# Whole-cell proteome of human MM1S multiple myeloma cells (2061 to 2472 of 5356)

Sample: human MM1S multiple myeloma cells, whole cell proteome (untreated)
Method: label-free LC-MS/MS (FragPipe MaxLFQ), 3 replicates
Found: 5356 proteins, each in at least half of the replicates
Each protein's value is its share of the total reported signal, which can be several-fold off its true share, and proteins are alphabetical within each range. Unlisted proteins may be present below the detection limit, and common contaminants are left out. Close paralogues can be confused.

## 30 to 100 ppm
Alpha- and gamma-adaptin-binding protein p34 (AAGAB); Protein AAR2 homolog (AAR2); L-aminoadipate-semialdehyde dehydrogenase-phosphopantetheinyl transferase (AASDHPPT); 3-ketoacyl-CoA thiolase, peroxisomal (ACAA1); Acetyl-CoA carboxylase 1 (ACACA); Actin-related protein 10 (ACTR10); Acylphosphatase-1 (ACYP1); Gamma-adducin (ADD3); Alcohol dehydrogenase class-3 (ADH5); S-adenosylhomocysteine hydrolase-like protein 1 (AHCYL1); AH receptor-interacting protein (AIP); Adenylate kinase isoenzyme 1 (AK1); Adenylate kinase 4, mitochondrial (AK4); Succinate-semialdehyde dehydrogenase, mitochondrial (ALDH5A1); Methylmalonate-semialdehyde/malonate-semialdehyde dehydrogenase [acylating], mitochondrial (ALDH6A1); Chitobiosyldiphosphodolichol beta-mannosyltransferase (ALG1); Dolichyl pyrophosphate Man9GlcNAc2 alpha-1,3-glucosyltransferase (ALG6); N-acetylglucosamine-6-phosphate deacetylase (AMDHD2); Rabankyrin-5 (ANKFY1); AP-2 complex subunit sigma (AP2S1); AP-3 complex subunit mu-1 (AP3M1); Methylthioribulose-1-phosphate dehydratase (APIP); DNA dC->dU-editing enzyme APOBEC-3F (APOBEC3F).
DNA dC->dU-editing enzyme APOBEC-3G (APOBEC3G); Apolipoprotein L3 (APOL3); DCC-interacting protein 13-alpha (APPL1); ADP-ribosylation factor GTPase-activating protein 1 (ARFGAP1); Rho GTPase-activating protein 25 (ARHGAP25); Rho GTPase-activating protein 4 (ARHGAP4); AT-rich interactive domain-containing protein 1A (ARID1A); ADP-ribosylation factor-like protein 2-binding protein (ARL2BP); Armadillo repeat-containing protein 6 (ARMC6); Armadillo repeat-containing X-linked protein 3 (ARMCX3); Activating signal cointegrator 1 complex subunit 2 (ASCC2); Activating signal cointegrator 1 complex subunit 3 (ASCC3); Histone chaperone ASF1B (ASF1B); Set1/Ash2 histone methyltransferase complex subunit ASH2 (ASH2L); V-type proton ATPase subunit D (ATP6V1D); BAG family molecular chaperone regulator 1 (BAG1); Bcl-2-like protein 13 (BCL2L13); Protein bicaudal D homolog 2 (BICD2); Biogenesis of lysosome-related organelles complex 1 subunit 6 (BLOC1S6); Biorientation of chromosomes in cell division protein 1-like 1 (BOD1L1); BRO1 domain-containing protein BROX (BROX); Butyrophilin subfamily 2 member A1 (BTN2A1); Bystin (BYSL).
Calcium/calmodulin-dependent protein kinase type 1D (CAMK1D); Caspase-1 (CASP1); Caspase-6 (CASP6); E3 ubiquitin-protein ligase CBL (CBL); Coiled-coil domain-containing protein 88B (CCDC88B); T-cell-specific surface glycoprotein CD28 (CD28); CD2-associated protein (CD2AP); CD2 antigen cytoplasmic tail-binding protein 2 (CD2BP2); ADP-ribosyl cyclase/cyclic ADP-ribose hydrolase 1 (CD38); CD63 antigen (CD63); Parafibromin (CDC73); CCAAT/enhancer-binding protein zeta (CEBPZ); Mitochondrial intermembrane space import and assembly protein 40 (CHCHD4); Serine/threonine-protein kinase Chk2 (CHEK2); Calcium homeostasis endoplasmic reticulum protein (CHERP); Charged multivesicular body protein 4a (CHMP4A); Calcium and integrin-binding protein 1 (CIB1); Protein CLEC16A (CLEC16A); Ceroid-lipofuscinosis neuronal protein 6 (CLN6); N-acylneuraminate cytidylyltransferase (CMAS); Protein CMSS1 (CMSS1); CCR4-NOT transcription complex subunit 10 (CNOT10); CCR4-NOT transcription complex subunit 3 (CNOT3).
CCR4-NOT transcription complex subunit 7 (CNOT7); COMM domain-containing protein 1 (COMMD1); COMM domain-containing protein 2 (COMMD2); COMM domain-containing protein 4 (COMMD4); COMM domain-containing protein 8 (COMMD8); Catechol O-methyltransferase (COMT); COP9 signalosome complex subunit 6 (COPS6); Atypical kinase COQ8A, mitochondrial (COQ8A); Cleavage and polyadenylation specificity factor subunit 2 (CPSF2); Crooked neck-like protein 1 (CRNKL1); Quinone oxidoreductase (CRYZ); Beta-catenin-like protein 1 (CTNNBL1); CWF19-like protein 1 (CWF19L1); NADPH oxidase 2 (CYBB); Cytoplasmic FMR1-interacting protein 1 (CYFIP1); Ubiquitin carboxyl-terminal hydrolase CYLD (CYLD); Cytochrome P450 20A1 (CYP20A1); Cytohesin-1 (CYTH1); Lipoamide acyltransferase component of branched-chain alpha-keto acid dehydrogenase complex, mitochondrial (DBT); DDB1- and CUL4-associated factor 1 (DCAF1); Putative hydrolase DDAH2 (DDAH2); D-dopachrome decarboxylase (DDT); Probable ATP-dependent RNA helicase DDX23 (DDX23).
ATP-dependent RNA helicase DDX50 (DDX50); DENN domain-containing protein 1A (DENND1A); Density-regulated protein (DENR); Dehydrogenase/reductase SDR family member 7B (DHRS7B); Probable ATP-dependent RNA helicase DHX37 (DHX37); Dimethyladenosine transferase (DIMT1); Distal membrane-arm assembly complex protein 1 (DMAC1); Dynein axonemal assembly factor 5 (DNAAF5); DnaJ homolog subfamily C member 2 (DNAJC2); DnaJ homolog subfamily C member 21 (DNAJC21); Dedicator of cytokinesis protein 8 (DOCK8); Zinc finger protein ubi-d4 (DPF2); Desmoplakin (DSP); tRNA-dihydrouridine(47) synthase [NAD(P)(+)]-like (DUS3L); Dual specificity protein phosphatase 12 (DUSP12); Evolutionarily conserved signaling intermediate in Toll pathway, mitochondrial (ECSIT); ER degradation-enhancing alpha-mannosidase-like protein 3 (EDEM3); Elongation factor-like GTPase 1 (EFL1); Eukaryotic translation initiation factor 2A (EIF2A); Elongator complex protein 1 (ELP1); ER membrane protein complex subunit 4 (EMC4); Emerin (EMD); Endoplasmic reticulum aminopeptidase 2 (ERAP2).
Erlin-2 (ERLIN2); Endoplasmic reticulum metallopeptidase 1 (ERMP1); S-formylglutathione hydrolase (ESD); Exosome complex component RRP4 (EXOSC2); Oxaloacetate tautomerase FAHD1, mitochondrial (FAHD1); Protein FAM114A2 (FAM114A2); Protein FAM91A1 (FAM91A1); Protein FAM98A (FAM98A); Fanconi anemia group I protein (FANCI); F-box only protein 22 (FBXO22); Squalene synthase (FDFT1); Acidic fibroblast growth factor intracellular-binding protein (FIBP); Pre-mRNA 3'-end-processing factor FIP1 (FIP1L1); Friend leukemia integration 1 transcription factor (FLI1); Protein farnesyltransferase/geranylgeranyltransferase type-1 subunit alpha (FNTA); Alpha-ketoglutarate-dependent dioxygenase FTO (FTO); Far upstream element-binding protein 3 (FUBP3); Frataxin, mitochondrial (FXN); RNA-binding protein FXR2 (FXR2); Gamma-aminobutyric acid receptor-associated protein (GABARAP); GTPase-activating protein and VPS9 domain-containing protein 1 (GAPVD1); Grancalcin (GCA); Germinal center-associated signaling and motility protein (GCSAM).
Glucose-induced degradation protein 8 homolog (GID8); Glomulin (GLMN); Glycolipid transfer protein (GLTP); Guanine nucleotide-binding protein G(i) subunit alpha-3 (GNAI3); Glucosamine-6-phosphate deaminase 2 (GNPDA2); Golgin subfamily B member 1 (GOLGB1); GPI-anchor transamidase component GPAA1 (GPAA1); G-rich sequence factor 1 (GRSF1); Gasdermin-D (GSDMD); Glutathione S-transferase Mu 2 (GSTM2); Transcription initiation factor IIA subunit 1 (GTF2A1); Histone deacetylase 1 (HDAC1); Protein deacetylase HDAC6 (HDAC6); Haloacid dehalogenase-like hydrolase domain-containing protein 2 (HDHD2); Protein HGH1 homolog (HGH1); 3-hydroxyisobutyrate dehydrogenase, mitochondrial (HIBADH); Heat shock factor-binding protein 1 (HSBP1); Estradiol 17-beta-dehydrogenase 11 (HSD17B11); 3-keto-steroid reductase/17-beta-hydroxysteroid dehydrogenase 7 (HSD17B7); Heat shock 70 kDa protein 14 (HSPA14); 17S U2 SnRNP complex component HTATSF1 (HTATSF1); Gamma-interferon-inducible lysosomal thiol reductase (IFI30); 2-hydroxyacyl-CoA lyase 2 (ILVBL).
Phosphatidylinositol 3,4,5-trisphosphate 5-phosphatase 1 (INPP5D); Interferon regulatory factor 3 (IRF3); E3 ubiquitin-protein ligase Itchy homolog (ITCH); Integrin beta-1 (ITGB1); Isovaleryl-CoA dehydrogenase, mitochondrial (IVD); Bifunctional arginine demethylase and lysyl-hydroxylase JMJD6 (JMJD6); E3 ubiquitin-protein ligase KCMF1 (KCMF1); KIF-binding protein (KIFBP); Importin subunit alpha-4 (KPNA3); Kinectin (KTN1); Serine beta-lactamase-like protein LACTB, mitochondrial (LACTB); Lysosome-associated membrane glycoprotein 5 (LAMP5); Glutathione S-transferase LANCL1 (LANCL1); Lymphocyte cytosolic protein 2 (LCP2); Lipid droplet-associated hydrolase (LDAH); Low-density lipoprotein receptor (LDLR); Low density lipoprotein receptor adapter protein 1 (LDLRAP1); LIM domain-containing protein 1 (LIMD1); Lipase maturation factor 2 (LMF2); Endoplasmic reticulum junction formation protein lunapark (LNPK); Protein LTV1 homolog (LTV1); T-lymphocyte surface antigen Ly-9 (LY9); Melanoma-associated antigen 1 (MAGEA1).
m-AAA protease-interacting protein 1, mitochondrial (MAIP1); Mannosyl-oligosaccharide 1,2-alpha-mannosidase IA (MAN1A1); Dual specificity mitogen-activated protein kinase kinase 3 (MAP2K3); Mitogen-activated protein kinase 13 (MAPK13); Mitogen-activated protein kinase 3 (MAPK3); Mitogen-activated protein kinase 8 (MAPK8); NADP-dependent malic enzyme (ME1); tRNA (guanine-N(7)-)-methyltransferase (METTL1); RNA N(6)-adenosine-methyltransferase METTL16 (METTL16); Microfibrillar-associated protein 1 (MFAP1); Lactadherin (MFGE8); Calcium uptake protein 2, mitochondrial (MICU2); MOB kinase activator 1B (MOB1B); Protein MON2 homolog (MON2); Large ribosomal subunit protein uL22m (MRPL22); Large ribosomal subunit protein mL38 (MRPL38); Large ribosomal subunit protein mL53 (MRPL53); Small ribosomal subunit protein uS17m (MRPS17); Small ribosomal subunit protein mS40 (MRPS18B); Small ribosomal subunit protein mS23 (MRPS23); Small ribosomal subunit protein mS25 (MRPS25); Small ribosomal subunit protein uS5m (MRPS5); Small ribosomal subunit protein uS7m (MRPS7).
Monofunctional C1-tetrahydrofolate synthase, mitochondrial (MTHFD1L); Translation initiation factor IF-2, mitochondrial (MTIF2); Phosphatidylinositol-3-phosphate phosphatase MTMR1 (MTMR1); Unconventional myosin-Va (MYO5A); Unconventional myosin-Vb (MYO5B); Gamma-soluble NSF attachment protein (NAPG); Nicotinate phosphoribosyltransferase (NAPRT); NADH dehydrogenase [ubiquinone] 1 alpha subcomplex subunit 3 (NDUFA3); NADH dehydrogenase [ubiquinone] 1 subunit C2 (NDUFC2); NADH dehydrogenase [ubiquinone] iron-sulfur protein 4, mitochondrial (NDUFS4); NADH dehydrogenase [ubiquinone] iron-sulfur protein 6, mitochondrial (NDUFS6); Adaptin ear-binding coat-associated protein 2 (NECAP2); Serine/threonine-protein kinase Nek7 (NEK7); Negative elongation factor E (NELFE); NFATC2-interacting protein (NFATC2IP); Non-homologous end-joining factor 1 (NHEJ1); NIF3-like protein 1 (NIF3L1); Protein NipSnap homolog 1 (NIPSNAP1); 60S ribosomal export protein NMD3 (NMD3); N-myc-interactor (NMI); Nucleolar protein 10 (NOL10); Polynucleotide 5'-hydroxyl-kinase NOL9 (NOL9); Nitric oxide synthase-interacting protein (NOSIP).
NPC intracellular cholesterol transporter 2 (NPC2); Histone-lysine N-methyltransferase NSD2 (NSD2); 28S rRNA (cytosine-C(5))-methyltransferase (NSUN5); Cytosolic Fe-S cluster assembly factor NUBP1 (NUBP1); NudC domain-containing protein 3 (NUDCD3); Nuclear pore complex protein Nup205 (NUP205); Nucleoporin Nup37 (NUP37); Nuclear pore complex protein Nup50 (NUP50); Nuclear pore complex protein Nup85 (NUP85); Nuclear pore complex protein Nup88 (NUP88); OCIA domain-containing protein 2 (OCIAD2); Deubiquitinase OTUD6B (OTUD6B); RNA polymerase II-associated factor 1 homolog (PAF1); Polyadenylate-binding protein-interacting protein 1 (PAIP1); Serine/threonine-protein kinase PAK 1 (PAK1); Phosphoenolpyruvate carboxykinase [GTP], mitochondrial (PCK2); Pericentriolar material 1 protein (PCM1); Prenylcysteine oxidase 1 (PCYOX1); Ethanolamine-phosphate cytidylyltransferase (PCYT2); Proline-, glutamic acid- and leucine-rich protein 1 (PELP1); Peroxisomal biogenesis factor 19 (PEX19); 6-phosphofructo-2-kinase/fructose-2,6-bisphosphatase 2 (PFKFB2); Glycerol-3-phosphate phosphatase (PGP).
GPI-anchor transamidase component PIGS (PIGS); Phosphatidylinositol transfer protein alpha isoform (PITPNA); Phospholipase A-2-activating protein (PLAA); 1-phosphatidylinositol 4,5-bisphosphate phosphodiesterase gamma-2 (PLCG2); Pyridoxine-5'-phosphate oxidase (PNPO); GDP-fucose protein O-fucosyltransferase 1 (POFUT1); DNA polymerase delta catalytic subunit (POLD1); Nuclear envelope pore membrane protein POM 121 (POM121); Proteasome maturation protein (POMP); Peptidyl-prolyl cis-trans isomerase-like 1 (PPIL1); Peptidyl-prolyl cis-trans isomerase-like 3 (PPIL3); Serine/threonine-protein phosphatase PP1-gamma catalytic subunit (PPP1CC); Protein phosphatase 1 regulatory subunit 7 (PPP1R7); Serine/threonine-protein phosphatase 2A 65 kDa regulatory subunit A beta isoform (PPP2R1B); Protein phosphatase 3 catalytic subunit alpha (PPP3CA); Serine/threonine-protein phosphatase 4 catalytic subunit (PPP4C); Serine/threonine-protein phosphatase 6 regulatory subunit 3 (PPP6R3); Polyglutamine-binding protein 1 (PQBP1); Lysosomal Pro-X carboxypeptidase (PRCP); Protein kinase C alpha type (PRKCA); Serine/threonine-protein kinase D3 (PRKD3); Protein arginine N-methyltransferase 5 (PRMT5); Major prion protein (PRNP).
Serine/threonine-protein kinase PRP4 homolog (PRP4K); Pre-mRNA-splicing factor 38B (PRPF38B); Protein PRRC2B (PRRC2B); 26S proteasome non-ATPase regulatory subunit 9 (PSMD9); Proteasome assembly chaperone 1 (PSMG1); Proteasome assembly chaperone 3 (PSMG3); Polypyrimidine tract-binding protein 3 (PTBP3); Small ribosomal subunit protein mS39 (PTCD3); Periodic tryptophan protein 1 homolog (PWP1); Periodic tryptophan protein 2 homolog (PWP2); Ras-related protein Rab-27A (RAB27A); Ras-related protein Rab-35 (RAB35); Rab3 GTPase-activating protein catalytic subunit (RAB3GAP1); Rab3 GTPase-activating protein non-catalytic subunit (RAB3GAP2); Geranylgeranyl transferase type-2 subunit beta (RABGGTB); Ras GTPase-activating protein 2 (RASA2); Ribonucleoprotein PTB-binding 1 (RAVER1); RNA-binding protein 12 (RBM12); Pre-mRNA-splicing factor RBM22 (RBM22); RNA-binding protein 42 (RBM42); CapZ-interacting protein (RCSD1); RalBP1-associated Eps domain-containing protein 1 (REPS1); All-trans-retinol 13,14-reductase (RETSAT).
Replication factor C subunit 1 (RFC1); Replication factor C subunit 5 (RFC5); GTP-binding protein Rheb (RHEB); Serine/threonine-protein kinase RIO1 (RIOK1); Ribonuclease H2 subunit A (RNASEH2A); Ribonuclease H2 subunit B (RNASEH2B); Ribonuclease H2 subunit C (RNASEH2C); mRNA cap guanine-N(7) methyltransferase (RNMT); Rho-associated protein kinase 1 (ROCK1); Ribulose-phosphate 3-epimerase (RPE); Ribosome production factor 2 homolog (RPF2); Ribosomal RNA processing protein 1 homolog B (RRP1B); RNA 3'-terminal phosphate cyclase (RTCA); Saccharopine dehydrogenase-like oxidoreductase (SCCPDH); SCY1-like protein 2 (SCYL2); Stromal cell-derived factor 2 (SDF2); 45 kDa calcium-binding protein (SDF4); SEC23-interacting protein (SEC23IP); Protein transport protein Sec24A (SEC24A); Nucleoporin SEH1 (SEH1L); SH3 domain-containing kinase-binding protein 1 (SH3KBP1); Serine hydroxymethyltransferase, cytosolic (SHMT1); Sigma non-opioid intracellular receptor 1 (SIGMAR1).
Superkiller complex protein 2 (SKIC2); SLAM family member 7 (SLAMF7); Electrogenic aspartate/glutamate antiporter SLC25A12, mitochondrial (SLC25A12); Electrogenic aspartate/glutamate antiporter SLC25A13, mitochondrial (SLC25A13); Acetyl-coenzyme A transporter 1 (SLC33A1); SLC35A4 upstream open reading frame protein (SLC35A4); Sodium-coupled neutral amino acid transporter 5 (SLC38A5); STE20-like serine/threonine-protein kinase (SLK); Small acidic protein (SMAP); Stromal membrane-associated protein 1 (SMAP1); SWI/SNF-related matrix-associated actin-dependent regulator of chromatin subfamily D member 1 (SMARCD1); Spermine synthase (SMS); Synaptosomal-associated protein 29 (SNAP29); Sorting nexin-1 (SNX1); Sorting nexin-3 (SNX3); Sorting nexin-6 (SNX6); Serine/arginine-rich splicing factor 9 (SRSF9); Signal transducing adapter molecule 1 (STAM); Double-stranded RNA-binding protein Staufen homolog 2 (STAU2); STE20/SPS1-related proline-alanine-rich protein kinase (STK39); E3 ubiquitin-protein ligase CHIP (STUB1); Succinate--CoA ligase [ADP-forming] subunit beta, mitochondrial (SUCLA2); Protein SGT1 homolog (SUGT1).
Sulfotransferase 1A3 (SULT1A3); ATP-dependent RNA helicase SUPV3L1, mitochondrial (SUPV3L1); Small VCP/p97-interacting protein (SVIP); Switch-associated protein 70 (SWAP70); Synapse-associated protein 1 (SYAP1); Tyrosine-protein kinase SYK (SYK); Translational activator of cytochrome c oxidase 1 (TACO1); Threonine--tRNA ligase, mitochondrial (TARS2); Tubulin-specific chaperone E (TBCE); Transducin beta-like protein 3 (TBL3); Telomeric repeat-binding factor 2-interacting protein 1 (TERF2IP); THO complex subunit 3 (THOC3); THUMP domain-containing protein 1 (THUMPD1); Thymocyte nuclear protein 1 (THYN1); Fructose-2,6-bisphosphatase TIGAR (TIGAR); Mitochondrial import inner membrane translocase subunit Tim10 (TIMM10); Mitochondrial import inner membrane translocase subunit Tim23 (TIMM23); Mitochondrial import inner membrane translocase subunit Tim9 (TIMM9); Transmembrane protein 126A (TMEM126A); Transmembrane protein 14C (TMEM14C); Transmembrane protein 192 (TMEM192); Transmembrane protein 41A (TMEM41A); Thioredoxin-related transmembrane protein 2 (TMX2).
Thioredoxin-related transmembrane protein 4 (TMX4); Transportin-2 (TNPO2); Tumor necrosis factor receptor type 1-associated DEATH domain protein (TRADD); TRAF3-interacting JNK-activating modulator (TRAF3IP3); Cdc42-interacting protein 4 (TRIP10); Thiosulfate sulfurtransferase (TST); Gamma-tubulin complex component 2 (TUBGCP2); Gamma-tubulin complex component 3 (TUBGCP3); Thioredoxin-like protein 4A (TXNL4A); UDP-N-acetylhexosamine pyrophosphorylase (UAP1); Ubiquitin-associated protein 2 (UBAP2); Ubiquitin-conjugating enzyme E2 Q1 (UBE2Q1); Ubiquitin-protein ligase E3A (UBE3A); Ubiquitin conjugation factor E4 A (UBE4A); Ubiquitin-like protein 4A (UBL4A); Ubiquilin-4 (UBQLN4); UBX domain-containing protein 7 (UBXN7); Uridine-cytidine kinase 2 (UCK2); UDP-glucose 6-dehydrogenase (UGDH); Ubiquinol-cytochrome c reductase complex assembly factor 2 (UQCC2); Ubiquitin carboxyl-terminal hydrolase 15 (USP15); Ubiquitin carboxyl-terminal hydrolase 28 (USP28); Ubiquitin carboxyl-terminal hydrolase 9X (USP9X).
Something about silencing protein 10 (UTP3); Protein VAC14 homolog (VAC14); Vinculin (VCL); Vacuolar protein sorting-associated protein 11 homolog (VPS11); Vacuolar protein sorting-associated protein 16 homolog (VPS16); Vacuolar protein sorting-associated protein 26B (VPS26B); Vacuolar protein sorting-associated protein 28 homolog (VPS28); von Willebrand factor A domain-containing protein 8 (VWA8); WW domain-binding protein 11 (WBP11); WD repeat-containing protein 11 (WDR11); WD repeat-containing protein 26 (WDR26); WD repeat-containing protein 36 (WDR36); WD repeat-containing protein 70 (WDR70); Exportin-5 (XPO5); DNA repair protein XRCC1 (XRCC1); Tyrosine--tRNA ligase, mitochondrial (YARS2); YLP motif-containing protein 1 (YLPM1); ATP-dependent zinc metalloprotease YME1L1 (YME1L1); YTH domain-containing family protein 2 (YTHDF2); Cytoplasmic 60S subunit biogenesis factor ZNF622 (ZNF622); Zinc finger Ran-binding domain-containing protein 2 (ZRANB2).